HSP17.4A (17.4 kDa class I heat shock protein), Arabidopsis thaliana

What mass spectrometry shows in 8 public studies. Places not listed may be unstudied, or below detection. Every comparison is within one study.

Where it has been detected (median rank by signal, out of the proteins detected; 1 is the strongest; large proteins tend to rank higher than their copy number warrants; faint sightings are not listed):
dry seed; no. 37 of 2800 (1 study)
seed; no. 73 of 1400 (3 studies, 55 to 91)

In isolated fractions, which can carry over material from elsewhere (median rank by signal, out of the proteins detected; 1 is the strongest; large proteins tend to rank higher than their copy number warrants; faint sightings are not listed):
germinating seed, heat-stable proteome; no. 19 of 490 (1 study)
seed, polysomes; no. 81 of 5300 (1 study)
seed, heat-stable proteome; no. 35 of 250 (1 study)
seed, monosomes; no. 460 of 6300 (1 study)

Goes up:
high light plus heat vs normal conditions, both sampled at 18:00, in rosette leaves of Arabidopsis thaliana accession Landsberg erecta plants grown under long days, non-aqueous fractionation gradients summed: quantified only in Ler 18:00 high light (n=3)
imbibed (48 h) vs after-ripened seeds, monosomal fraction, in seeds of Arabidopsis thaliana accession Cvi-0: 4.4-fold (n=3)
Cvi-0 vs Col-0, imbibed seeds, monosomal fraction, in seeds of Arabidopsis thaliana accession Cvi-0 vs seeds of Arabidopsis thaliana accession Col-0: 4.7-fold (n=3)
Cvi-0 vs Col-0, imbibed seeds, polysomal fraction, in seeds of Arabidopsis thaliana accession Cvi-0 vs seeds of Arabidopsis thaliana accession Col-0: 5.5-fold (n=3)
heat acclimation (37 °C, 4.5 h) vs control 22 °C, wild type, in wild-type Arabidopsis thaliana seedlings: 37-fold (n=3)
heat acclimation (37 °C, 4.5 h) vs control 22 °C, rof1 rof2 double mutant, in rof1 rof2 double mutant Arabidopsis thaliana seedlings: 130-fold (n=3)

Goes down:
YFP-AFP2 overexpression vs dwa1 dwa2 double mutant, both in dwa1 dwa2 background, in dry seeds of Arabidopsis thaliana: 2.7-fold (n=3)
48 h vs 26 h after imbibition, in seeds of Arabidopsis thaliana Col-0: 2.4-fold (n=3)
72 h vs 48 h after imbibition, in seeds of Arabidopsis thaliana Col-0: 2.8-fold (n=3)
imbibed (48 h) vs after-ripened seeds, monosomal fraction, in seeds of Arabidopsis thaliana accession Col-0: 6.7-fold (n=3)
imbibed (48 h) vs freshly harvested seeds, polysomal fraction, in seeds of Arabidopsis thaliana accession Col-0: 8.5-fold (n=3)